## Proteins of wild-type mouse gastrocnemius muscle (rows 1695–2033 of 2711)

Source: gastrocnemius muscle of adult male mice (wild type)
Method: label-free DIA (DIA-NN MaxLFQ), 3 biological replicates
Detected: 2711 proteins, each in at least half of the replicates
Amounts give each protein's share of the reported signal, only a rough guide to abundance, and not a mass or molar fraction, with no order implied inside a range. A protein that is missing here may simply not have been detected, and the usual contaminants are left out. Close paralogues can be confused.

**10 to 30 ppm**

| Symbol | Protein id | Name |
| --- | --- | --- |
| Aarsd1 | Q3THG9 | Alanyl-tRNA editing protein Aarsd1 |
| Abcc9 | P70170 | ATP-binding cassette sub-family C member 9 |
| Abcf3 | Q8K268 | ATP-binding cassette sub-family F member 3 |
| Ace | P09470 | Angiotensin-converting enzyme |
| Actr10 | Q9QZB7 | Actin-related protein 10 |
| Actr1b | Q8R5C5 | Beta-centractin |
| Add3 | Q9QYB5 | Gamma-adducin |
| Afg1l | Q3V384 | AFG1-like ATPase |
| Agps | Q8C0I1 | Alkyldihydroxyacetonephosphate synthase, peroxisomal |
| Akt2 | Q60823 | RAC-beta serine/threonine-protein kinase |
| Alg2 | Q9DBE8 | Alpha-1,3/1,6-mannosyltransferase ALG2 |
| Anp32b | Q9EST5 | Acidic leucine-rich nuclear phosphoprotein 32 family member B |
| Anp32e | P97822 | Acidic leucine-rich nuclear phosphoprotein 32 family member E |
| Apex1 | P28352 | DNA repair nuclease/redox regulator APEX1 |
| Arf4 | P61750 | ADP-ribosylation factor 4 |
| Arhgef7 | Q9ES28 | Rho guanine nucleotide exchange factor 7 |
| Asph | Q8BSY0 | Aspartyl/asparaginyl beta-hydroxylase |
| Atp6v1f | Q9D1K2 | V-type proton ATPase subunit F |
| Atpaf1 | Q811I0 | ATP synthase mitochondrial F1 complex assembly factor 1 |
| Atxn2 | O70305 | Ataxin-2 |
| Atxn2l | Q7TQH0 | Ataxin-2-like protein |
| Bcap29 | Q61334 | B-cell receptor-associated protein 29 |
| Bles03 | Q8VD62 | UPF0696 protein C11orf68 homolog |
| Bpnt2 | Q80V26 | Golgi-resident adenosine 3',5'-bisphosphate 3'-phosphatase |
| Carns1 | Q6ZPS2 | Carnosine synthase 1 |
| Cast | P51125 | Calpastatin |
| Cavin3 | Q91VJ2 | Caveolae-associated protein 3 |
| Ccpg1 | Q640L3 | Cell cycle progression protein 1 |
| Celf1 | P28659 | CUGBP Elav-like family member 1 |
| Chmp2b | Q8BJF9 | Charged multivesicular body protein 2b |
| Chordc1 | Q9D1P4 | Cysteine and histidine-rich domain-containing protein 1 |
| Clint1 | Q99KN9 | Clathrin interactor 1 |
| Clu | Q06890 | Clusterin |
| Comt | O88587 | Catechol O-methyltransferase |
| Comtd1 | Q8BIG7 | Catechol O-methyltransferase domain-containing protein 1 |
| Copb1 | Q9JIF7 | Coatomer subunit beta |
| Coq4 | Q8BGB8 | Ubiquinone biosynthesis protein COQ4 homolog, mitochondrial |
| Coro1a | O89053 | Coronin-1A |
| Coro1b | Q9WUM3 | Coronin-1B |
| Cpne1 | Q8C166 | Copine-1 |
| Cpox | P36552 | Oxygen-dependent coproporphyrinogen-III oxidase, mitochondrial |
| Creld1 | Q91XD7 | Protein disulfide isomerase Creld1 |
| Csnk1a1 | Q8BK63 | Casein kinase I isoform alpha |
| Csnk2a1 | Q60737 | Casein kinase II subunit alpha |
| Csnk2b | P67871 | Casein kinase II subunit beta |
| Ctsa | P16675 | Lysosomal protective protein |
| Cul1 | Q9WTX6 | Cullin-1 |
| Cutc | Q9D8X1 | Copper homeostasis protein cutC homolog |
| Cyb5b | Q9CQX2 | Cytochrome b5 type B |
| Cyp27a1 | Q9DBG1 | Sterol 26-hydroxylase, mitochondrial |
| Dazap1 | Q9JII5 | DAZ-associated protein 1 |
| Ddah2 | Q99LD8 | Putative hydrolase DDAH2 |
| Dffa | O54786 | DNA fragmentation factor subunit alpha |
| Dhrs1 | Q99L04 | Dehydrogenase/reductase SDR family member 1 |
| Dhrs7b | Q99J47 | Dehydrogenase/reductase SDR family member 7B |
| Dlg1 | Q811D0 | Disks large homolog 1 |
| Dnajb11 | Q99KV1 | DnaJ homolog subfamily B member 11 |
| Dnajb12 | Q9QYI4 | DnaJ homolog subfamily B member 12 |
| Drg1 | P32233 | Developmentally-regulated GTP-binding protein 1 |
| Dusp28 | Q8BTR5 | Dual specificity phosphatase 28 |
| Dynll1/Dynll2 | P63168 | Dynein light chain 1, cytoplasmic |
| Eif3h | Q91WK2 | Eukaryotic translation initiation factor 3 subunit H |
| Eif5b | Q05D44 | Eukaryotic translation initiation factor 5B |
| Emc8 | O70378 | ER membrane protein complex subunit 8 |
| Epx | P49290 | Eosinophil peroxidase |
| Erap1 | Q9EQH2 | Endoplasmic reticulum aminopeptidase 1 |
| Erlin2 | Q8BFZ9 | Erlin-2 |
| Ewsr1 | Q61545 | RNA-binding protein EWS |
| Fam136a | Q9CR98 | Protein FAM136A |
| Fbl | P35550 | rRNA 2'-O-methyltransferase fibrillarin |
| Fdx1 | P46656 | Adrenodoxin, mitochondrial |
| Fkbp2 | P45878 | Peptidyl-prolyl cis-trans isomerase FKBP2 |
| Fkbp4 | P30416 | Peptidyl-prolyl cis-trans isomerase FKBP4 |
| Flii | Q9JJ28 | Protein flightless-1 homolog |
| Fnta | Q61239 | Protein farnesyltransferase/geranylgeranyltransferase type-1 subunit alpha |
| Fubp1 | Q91WJ8 | Far upstream element-binding protein 1 |
| Fyco1 | Q8VDC1 | FYVE and coiled-coil domain-containing protein 1 |
| Gadd45gip1 | Q9CR59 | Large ribosomal subunit protein mL64 |
| Ganab | Q8BHN3 | Neutral alpha-glucosidase AB |
| Gclm | O09172 | Glutamate--cysteine ligase regulatory subunit |
| Gda | Q9R111 | Guanine deaminase |
| Gmfb | Q9CQI3 | Glia maturation factor beta |
| Gna11 | P21278 | Guanine nucleotide-binding protein subunit alpha-11 |
| Gnaq | P21279 | Guanine nucleotide-binding protein G(q) subunit alpha |
| Gnpda1 | O88958 | Glucosamine-6-phosphate deaminase 1 |
| Gpc1 | Q9QZF2 | Glypican-1 |
| Grpel1 | Q99LP6 | GrpE protein homolog 1, mitochondrial |
| Hbs1l | Q69ZS7 | HBS1-like protein |
| Hccs | P53702 | Holocytochrome c-type synthase |
| Hectd1 | Q69ZR2 | E3 ubiquitin-protein ligase HECTD1 |
| Herc4 | Q6PAV2 | Probable E3 ubiquitin-protein ligase HERC4 |
| Hikeshi | Q9DD02 | Protein Hikeshi |
| Hnrnpul2 | Q00PI9 | Heterogeneous nuclear ribonucleoprotein U-like protein 2 |
| Hspbp1 | Q99P31 | Hsp70-binding protein 1 |
| Huwe1 | Q7TMY8 | E3 ubiquitin-protein ligase HUWE1 |
| Igfbp5 | Q07079 | Insulin-like growth factor-binding protein 5 |
| Ilf2 | Q9CXY6 | Interleukin enhancer-binding factor 2 |
| Ilk | O55222 | Scaffold protein ILK |
| Inppl1 | Q6P549 | Phosphatidylinositol 3,4,5-trisphosphate 5-phosphatase 2 |
| Itih2 | Q61703 | Inter-alpha-trypsin inhibitor heavy chain H2 |
| Itih4 | A6X935 | Inter alpha-trypsin inhibitor, heavy chain 4 |
| Ivns1abp | Q920Q8 | Influenza virus NS1A-binding protein homolog |
| Jagn1 | Q5XKN4 | Protein jagunal homolog 1 |
| Kcna7 | Q17ST2 | Potassium voltage-gated channel subfamily A member 7 |
| Kcnma1 | Q08460 | Calcium-activated potassium channel subunit alpha-1 |
| Ktn1 | Q61595 | Kinectin |
| Larp1 | Q6ZQ58 | La-related protein 1 |
| Lemd2 | Q6DVA0 | LEM domain-containing protein 2 |
| Limch1 | Q3UH68 | LIM and calponin homology domains-containing protein 1 |
| Lrrc2 | Q8VDB8 | Leucine-rich repeat-containing protein 2 |
| Mecp2 | Q9Z2D6 | Methyl-CpG-binding protein 2 |
| Mfn1 | Q811U4 | Mitofusin-1 |
| Micu1 | Q8VCX5 | Calcium uptake protein 1, mitochondrial |
| Mlf2 | Q99KX1 | Myeloid leukemia factor 2 |
| Mlycd | Q99J39 | Malonyl-CoA decarboxylase, mitochondrial |
| Mmaa | Q8C7H1 | Methylmalonic aciduria type A homolog, mitochondrial |
| Mrpl14 | Q9D1I6 | Large ribosomal subunit protein uL14m |
| Mrpl18 | Q9CQL5 | Large ribosomal subunit protein uL18m |
| Mrpl41 | Q9CQN7 | Large ribosomal subunit protein mL41 |
| Mrpl47 | Q8K2Y7 | Large ribosomal subunit protein uL29m |
| Mrpl9 | Q99N94 | Large ribosomal subunit protein bL9m |
| Mrps18b | Q99N84 | Small ribosomal subunit protein mS40 |
| Mrps23 | Q8VE22 | Small ribosomal subunit protein mS23 |
| Mrps30 | Q9D0G0 | Large ribosomal subunit protein mL65 |
| Mrps34 | Q9JIK9 | Small ribosomal subunit protein mS34 |
| Mrps5 | Q99N87 | Small ribosomal subunit protein uS5m |
| Mtfr1l | Q9CWE0 | Mitochondrial fission regulator 1-like |
| Myadm | O35682 | Myeloid-associated differentiation marker |
| Mybbp1a | Q7TPV4 | Myb-binding protein 1A |
| Myh10 | Q61879 | Myosin-10 |
| Naa10 | Q9QY36 | N-alpha-acetyltransferase 10 |
| Naa50 | Q6PGB6 | N-alpha-acetyltransferase 50 |
| Nenf | Q9CQ45 | Neudesin |
| Nif3l1 | Q9EQ80 | NIF3-like protein 1 |
| Nmnat3 | Q99JR6 | Nicotinamide/nicotinic acid mononucleotide adenylyltransferase 3 |
| Nono | Q99K48 | Non-POU domain-containing octamer-binding protein |
| Nudc | O35685 | Nuclear migration protein nudC |
| Nudcd1 | Q6PIP5 | NudC domain-containing protein 1 |
| Nudt16 | Q6P3D0 | U8 snoRNA-decapping enzyme |
| Nudt2 | P56380 | Bis(5'-nucleosyl)-tetraphosphatase [asymmetrical] |
| Nxn | P97346 | Nucleoredoxin |
| Opa3 | Q505D7 | Optic atrophy 3 protein homolog |
| Otud6b | Q8K2H2 | Deubiquitinase OTUD6B |
| Oxa1l | Q8BGA9 | Mitochondrial inner membrane protein OXA1L |
| Pacsin2 | Q9WVE8 | Protein kinase C and casein kinase substrate in neurons protein 2 |
| Pak2 | Q8CIN4 | Serine/threonine-protein kinase PAK 2 |
| Parl | Q5XJY4 | Presenilin-associated rhomboid-like protein, mitochondrial |
| Pdcl3 | Q8BVF2 | Phosducin-like protein 3 |
| Pdk1 | Q8BFP9 | [Pyruvate dehydrogenase (acetyl-transferring)] kinase isozyme 1, mitochondrial |
| Pecr | Q99MZ7 | Peroxisomal trans-2-enoyl-CoA reductase |
| Pef1 | Q8BFY6 | Peflin |
| Pnpt1 | Q8K1R3 | Polyribonucleotide nucleotidyltransferase 1, mitochondrial |
| Poldip2 | Q91VA6 | Polymerase delta-interacting protein 2 |
| Ppil1 | Q9D0W5 | Peptidyl-prolyl cis-trans isomerase-like 1 |
| Ppp1cc | P63087 | Serine/threonine-protein phosphatase PP1-gamma catalytic subunit |
| Prmt5 | Q8CIG8 | Protein arginine N-methyltransferase 5 |
| Prpsap1 | Q9D0M1 | Phosphoribosyl pyrophosphate synthase-associated protein 1 |
| Psme2 | P97372 | Proteasome activator complex subunit 2 |
| Ptbp2 | Q91Z31 | Polypyrimidine tract-binding protein 2 |
| Rab12 | P35283 | Ras-related protein Rab-12 |
| Rala | P63321 | Ras-related protein Ral-A |
| Raly | Q64012 | RNA-binding protein Raly |
| Rbm14 | Q8C2Q3 | RNA-binding protein 14 |
| Rcc1 | Q8VE37 | Regulator of chromosome condensation |
| Rdh14 | Q9ERI6 | Retinol dehydrogenase 14 |
| Romo1 | P60603 | Reactive oxygen species modulator 1 |
| Rps29 | P62274 | Small ribosomal subunit protein uS14 |
| Rragd | Q7TT45 | Ras-related GTP-binding protein D |
| Ruvbl2 | Q9WTM5 | RuvB-like 2 |
| Sarnp | Q9D1J3 | SAP domain-containing ribonucleoprotein |
| Septin2 | P42208 | Septin-2 |
| Sf3b3 | Q921M3 | Splicing factor 3B subunit 3 |
| Sgta | Q8BJU0 | Small glutamine-rich tetratricopeptide repeat-containing protein alpha |
| Sh3bgrl | Q9JJU8 | Adapter Sh3bgrl |
| Sh3glb1 | Q9JK48 | Endophilin-B1 |
| Slirp | Q9D8T7 | SRA stem-loop-interacting RNA-binding protein, mitochondrial |
| Smtn | Q921U8 | Smoothelin |
| Snrnp70 | Q62376 | U1 small nuclear ribonucleoprotein 70 kDa |
| Snrpb/Snrpn | P27048 | Small nuclear ribonucleoprotein-associated protein B |
| Snrpd3 | P62320 | Small nuclear ribonucleoprotein Sm D3 |
| Sord | Q64442 | Sorbitol dehydrogenase |
| Spag9 | Q58A65 | C-Jun-amino-terminal kinase-interacting protein 4 |
| Spcs2 | Q9CYN2 | Signal peptidase complex subunit 2 |
| Spcs3 | Q6ZWQ7 | Signal peptidase complex subunit 3 |
| Sra1 | Q80VJ2 | Steroid receptor RNA activator 1 |
| Srrm2 | Q8BTI8 | Serine/arginine repetitive matrix protein 2 |
| Srsf7 | Q8BL97 | Serine/arginine-rich splicing factor 7 |
| Steap4 | Q923B6 | Metalloreductase STEAP4 |
| Stt3a | P46978 | Dolichyl-diphosphooligosaccharide--protein glycosyltransferase subunit STT3A |
| Stx4 | P70452 | Syntaxin-4 |
| Synj2bp | Q9D6K5 | Synaptojanin-2-binding protein |
| Tbc1d17 | Q8BYH7 | TBC1 domain family member 17 |
| Tbrg4 | Q91YM4 | FAST kinase domain-containing protein 4 |
| Timm23 | Q9WTQ8 | Mitochondrial import inner membrane translocase subunit Tim23 |
| Timm9 | Q9WV98 | Mitochondrial import inner membrane translocase subunit Tim9 |
| Tmed4 | Q8R1V4 | Transmembrane emp24 domain-containing protein 4 |
| Tmem143 | Q8VD26 | Transmembrane protein 143 |
| Tmx1 | Q8VBT0 | Thioredoxin-related transmembrane protein 1 |
| Tnnt1 | O88346 | Troponin T, slow skeletal muscle |
| Tollip | Q9QZ06 | Toll-interacting protein |
| Tomm34 | Q9CYG7 | Mitochondrial import receptor subunit TOM34 |
| Tpd52l2 | Q9CYZ2 | Tumor protein D54 |
| Tpp1 | O89023 | Tripeptidyl-peptidase 1 |
| Tpr | F6ZDS4 | Nucleoprotein TPR |
| Trappc2l | Q9JME7 | Trafficking protein particle complex subunit 2-like protein |
| Trim28 | Q62318 | Transcription intermediary factor 1-beta |
| Tuba1b/Tuba1a/Tuba1c | P05213 | Tubulin alpha-1B chain |
| Txnrd2 | Q9JLT4 | Thioredoxin reductase 2, mitochondrial |
| U2af2 | P26369 | Splicing factor U2AF 65 kDa subunit |
| Uba5 | Q8VE47 | Ubiquitin-like modifier-activating enzyme 5 |
| Ube2h | P62257 | Ubiquitin-conjugating enzyme E2 H |
| Ubr4 | A2AN08 | E3 ubiquitin-protein ligase UBR4 |
| Uchl5 | Q9WUP7 | Ubiquitin carboxyl-terminal hydrolase isozyme L5 |
| Uqcc1 | Q9CWU6 | Ubiquinol-cytochrome c reductase complex assembly factor 1 |
| Uqcc2 | Q9CQY6 | Ubiquinol-cytochrome c reductase complex assembly factor 2 |
| Usp13 | Q5BKP2 | Ubiquitin carboxyl-terminal hydrolase 13 |
| Vps25 | Q9CQ80 | Vacuolar protein-sorting-associated protein 25 |
| Vps26b | Q8C0E2 | Vacuolar protein sorting-associated protein 26B |
| Vps28 | Q9D1C8 | Vacuolar protein sorting-associated protein 28 homolog |
| Vps36 | Q91XD6 | Vacuolar protein-sorting-associated protein 36 |
| Xpo1 | Q6P5F9 | Exportin-1 |
| Xpo7 | Q9EPK7 | Exportin-7 |
| Zyx | Q62523 | Zyxin |

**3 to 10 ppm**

| Gene | Accession | Protein |
| --- | --- | --- |
| Acly | Q91V92 | ATP-citrate synthase |
| Acss2 | Q9QXG4 | Acetyl-coenzyme A synthetase, cytoplasmic |
| Actl6a | Q9Z2N8 | Actin-like protein 6A |
| Add1 | Q9QYC0 | Alpha-adducin |
| Alkbh3 | Q8K1E6 | Alpha-ketoglutarate-dependent dioxygenase alkB homolog 3 |
| Apoa2 | P09813 | Apolipoprotein A-II |
| Arf6 | P62331 | ADP-ribosylation factor 6 |
| Arfgap2 | Q99K28 | ADP-ribosylation factor GTPase-activating protein 2 |
| Arhgap1 | Q5FWK3 | Rho GTPase-activating protein 1 |
| Arpc1b | Q9WV32 | Actin-related protein 2/3 complex subunit 1B |
| Arpc5l | Q9D898 | Actin-related protein 2/3 complex subunit 5-like protein |
| Asb13 | Q8VBX0 | Ankyrin repeat and SOCS box protein 13 |
| Aspscr1 | Q8VBT9 | Tether containing UBX domain for GLUT4 |
| Atp6v1e1 | P50518 | V-type proton ATPase subunit E 1 |
| Caprin1 | Q60865 | Caprin-1 |
| Carm1 | Q9WVG6 | Histone-arginine methyltransferase CARM1 |
| Cars2 | Q8BYM8 | Probable cysteine--tRNA ligase, mitochondrial |
| Ccar1 | Q8CH18 | Cell division cycle and apoptosis regulator protein 1 |
| Cd163 | Q2VLH6 | Scavenger receptor cysteine-rich type 1 protein M130 |
| Celf2 | Q9Z0H4 | CUGBP Elav-like family member 2 |
| Ckap5 | A2AGT5 | Cytoskeleton-associated protein 5 |
| Clpb | Q60649 | Mitochondrial disaggregase |
| Cmas | Q99KK2 | N-acylneuraminate cytidylyltransferase |
| Coasy | Q9DBL7 | Bifunctional coenzyme A synthase |
| Col14a1 | Q80X19 | Collagen alpha-1(XIV) chain |
| Cotl1 | Q9CQI6 | Coactosin-like protein |
| Cpq | Q9WVJ3 | Carboxypeptidase Q |
| Dcaf11 | Q91VU6 | DDB1- and CUL4-associated factor 11 |
| Dhodh | O35435 | Dihydroorotate dehydrogenase (quinone), mitochondrial |
| Dhx9 | O70133 | ATP-dependent RNA helicase A |
| Dmac2l | Q9CRA7 | ATP synthase subunit s, mitochondrial |
| Dstn | Q9R0P5 | Destrin |
| Eef1akmt1 | Q9CY45 | EEF1A lysine methyltransferase 1 |
| Eif2b5 | Q8CHW4 | Translation initiation factor eIF2B subunit epsilon |
| Eif4a3 | Q91VC3 | Eukaryotic initiation factor 4A-III |
| Epb41 | P48193 | Protein 4.1 |
| Fkbp5 | Q64378 | Peptidyl-prolyl cis-trans isomerase FKBP5 |
| Flot1 | O08917 | Flotillin-1 |
| Fxn | O35943 | Frataxin, mitochondrial |
| Galk2 | Q68FH4 | N-acetylgalactosamine kinase |
| Gclc | P97494 | Glutamate--cysteine ligase catalytic subunit |
| Gmppb | Q8BTZ7 | Mannose-1-phosphate guanylyltransferase catalytic subunit beta |
| Gorasp2 | Q99JX3 | Golgi reassembly-stacking protein 2 |
| H2-D1 | P01899 | H-2 class I histocompatibility antigen, D-B alpha chain |
| Hcfc1 | Q61191 | Host cell factor 1 |
| Hook3 | Q8BUK6 | Protein Hook homolog 3 |
| Irgm1 | Q60766 | Immunity-related GTPase family M protein 1 |
| Iscu | Q9D7P6 | Iron-sulfur cluster assembly enzyme ISCU |
| Itga6 | Q61739 | Integrin alpha-6 |
| Itgb1bp2 | Q9R000 | Integrin beta-1-binding protein 2 |
| Kif1b | Q60575 | Kinesin-like protein KIF1B |
| Kif1c/Kif1b | O35071 | Kinesin-like protein KIF1C |
| Lbr | Q3U9G9 | Delta(14)-sterol reductase LBR |
| Lrrfip1 | Q3UZ39 | Leucine-rich repeat flightless-interacting protein 1 |
| Matr3 | Q8K310 | Matrin-3 |
| Mcam | Q8R2Y2 | Cell surface glycoprotein MUC18 |
| Mesd | Q9ERE7 | LRP chaperone MESD |
| Mix23 | Q8R3Q6 | Protein MIX23 |
| Mknk1 | O08605 | MAP kinase-interacting serine/threonine-protein kinase 1 |
| Mrc1 | Q61830 | Macrophage mannose receptor 1 |
| Mrpl44 | Q9CY73 | Large ribosomal subunit protein mL44 |
| Mrps22 | Q9CXW2 | Small ribosomal subunit protein mS22 |
| Myh14 | Q6URW6 | Myosin-14 |
| Myoc | O70624 | Myocilin |
| Nck1 | Q99M51 | SH2/SH3 adapter protein Nck1 |
| Ndufaf5 | A2APY7 | Arginine-hydroxylase NDUFAF5, mitochondrial |
| Ndufaf7 | Q9CWG8 | Protein arginine methyltransferase NDUFAF7, mitochondrial |
| Neu2 | Q9JMH3 | Sialidase-2 |
| Nherf2 | Q9JHL1 | Na(+)/H(+) exchange regulatory cofactor NHE-RF2 |
| Ntmt1 | Q8R2U4 | N-terminal Xaa-Pro-Lys N-methyltransferase 1 |
| Parp1 | P11103 | Poly [ADP-ribose] polymerase 1 |
| Parva | Q9EPC1 | Alpha-parvin |
| Pcyox1 | Q9CQF9 | Prenylcysteine oxidase 1 |
| Pdxk | Q8K183 | Pyridoxal kinase |
| Pdxp | P60487 | Chronophin |
| Pea15 | Q62048 | Astrocytic phosphoprotein PEA-15 |
| Pfdn1 | Q9CWM4 | Prefoldin subunit 1 |
| Pgm2l1 | Q8CAA7 | Glucose 1,6-bisphosphate synthase |
| Picalm | Q7M6Y3 | Phosphatidylinositol-binding clathrin assembly protein |
| Pip4k2b | Q80XI4 | Phosphatidylinositol 5-phosphate 4-kinase type-2 beta |
| Pls3 | Q99K51 | Plastin-3 |
| Por | P37040 | NADPH--cytochrome P450 reductase |
| Ppp6c | Q9CQR6 | Serine/threonine-protein phosphatase 6 catalytic subunit |
| Purb | O35295 | Transcriptional regulator protein Pur-beta |
| Pycr2 | Q922Q4 | Pyrroline-5-carboxylate reductase 2 |
| Qki | Q9QYS9 | KH domain-containing RNA-binding protein QKI |
| Qrsl1 | Q9CZN8 | Glutamyl-tRNA(Gln) amidotransferase subunit A, mitochondrial |
| Rab8b | P61028 | Ras-related protein Rab-8B |
| Rap1b | Q99JI6 | Ras-related protein Rap-1b |
| Retn | Q99P87 | Resistin |
| Rnmt | Q9D0L8 | mRNA cap guanine-N(7) methyltransferase |
| Rock2 | P70336 | Rho-associated protein kinase 2 |
| Rpa1 | Q8VEE4 | Replication protein A 70 kDa DNA-binding subunit |
| Rpl37a | P61514 | Large ribosomal subunit protein eL43 |
| Rragb/Rraga | Q6NTA4 | Ras-related GTP-binding protein B |
| Rrbp1 | Q99PL5 | Ribosome-binding protein 1 |
| Sbds | P70122 | Ribosome maturation protein SBDS |
| Sco1 | Q5SUC9 | Protein SCO1 homolog, mitochondrial |
| Sec62 | Q8BU14 | Translocation protein SEC62 |
| Sec63 | Q8VHE0 | Translocation protein SEC63 homolog |
| Serpine2 | Q07235 | Glia-derived nexin |
| Serpinf1 | P97298 | Pigment epithelium-derived factor |
| Set | Q9EQU5 | Protein SET |
| Sntb1 | Q99L88 | Beta-1-syntrophin |
| Srp54 | P14576 | Signal recognition particle subunit SRP54 |
| Ssb | P32067 | Lupus La protein homolog |
| Stk24 | Q99KH8 | Serine/threonine-protein kinase 24 |
| Stk38 | Q91VJ4 | Serine/threonine-protein kinase 38 |
| Tars2 | Q3UQ84 | Threonine--tRNA ligase, mitochondrial |
| Timm29 | Q8BGX2 | Mitochondrial import inner membrane translocase subunit Tim29 |
| Tmcc1 | Q69ZZ6 | Transmembrane and coiled-coil domains protein 1 |
| Uap1l1 | Q3TW96 | UDP-N-acetylhexosamine pyrophosphorylase-like protein 1 |
| Ube2f | Q9CY34 | NEDD8-conjugating enzyme UBE2F |
| Ube2z | Q3UE37 | Ubiquitin-conjugating enzyme E2 Z |
| Ufsp2 | Q99K23 | Ufm1-specific protease 2 |
| Usp10 | P52479 | Ubiquitin carboxyl-terminal hydrolase 10 |